**At5g61510 (Probable quinone oxidoreductase) in Arabidopsis thaliana**

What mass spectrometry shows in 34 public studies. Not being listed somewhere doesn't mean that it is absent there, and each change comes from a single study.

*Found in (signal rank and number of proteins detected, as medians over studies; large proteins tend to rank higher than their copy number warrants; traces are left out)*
* dry seed	no. 330 of 2800 (1 study)
* seed	no. 510 of 1400 (3 studies, 480 to 880)
* shoot	no. 1700 of 6000 (3 studies, 1100 to 3100)
* seedling	no. 1500 of 4500 (12 studies, middle half 1000 to 2100)
* whole plant	no. 1600 of 4600 (5 studies, 1400 to 4400)
* mature pollen	no. 1500 of 3700 (1 study)
* leaf	no. 1500 of 3300 (4 studies, 730 to 1600)
* leaf epidermis	no. 1800 of 3700 (1 study)
* root	no. 2400 of 6600 (3 studies, 2300 to 2600)
* leaf epidermis (Arabidopsis thaliana with Fusarium graminearum)	no. 2300 of 3600 (1 study)

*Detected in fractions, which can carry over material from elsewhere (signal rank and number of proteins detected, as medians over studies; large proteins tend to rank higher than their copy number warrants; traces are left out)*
* hypocotyl, cytosol	no. 580 of 2900 (1 study)
* cell suspension culture, soluble fraction	no. 1100 of 6000 (1 study)
* seed, polysomes	no. 1000 of 5300 (1 study)
* seed, monosomes	no. 1600 of 6300 (1 study)

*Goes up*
* rosette leaves of hydroponically grown Arabidopsis thaliana Col-0 plants | iron deficiency vs control | 1.7x (n=4)
* seeds of Arabidopsis thaliana accession Cvi-0 vs seeds of Arabidopsis thaliana accession Col-0 | Cvi-0 vs Col-0, imbibed seeds, monosomal fraction | 4x (n=3)
* Arabidopsis thaliana plants | carbon starvation vs control with carbon, in atg5 knockout | 1.7x (n=4)
* Arabidopsis thaliana plants | nitrogen starvation vs control with nitrogen, in atg5 knockout | 1.5x (n=4)
* Arabidopsis thaliana plants | carbon starvation vs control with carbon, in atg7 knockout | 1.5x (n=4)
* Arabidopsis thaliana plants | nitrogen starvation vs control with nitrogen, in atg7 knockout | 1.7x (n=4); this study has 2 more such comparisons

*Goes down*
* dry seeds of Arabidopsis thaliana | YFP-AFP2 overexpression vs dwa1 dwa2 double mutant, both in dwa1 dwa2 background | 1.7x (n=3)
* seeds of Arabidopsis thaliana Col-0 | 26 h vs 6 h after imbibition | 23x (n=3)
* seeds of Arabidopsis thaliana accession Col-0 | imbibed (48 h) vs freshly harvested seeds, polysomal fraction | 6.3x (n=3)
* whole seedlings of Arabidopsis thaliana Col-0 grown 3 days in the dark | 48 h white light vs 0 h (etiolated) | 1.9x (n=3)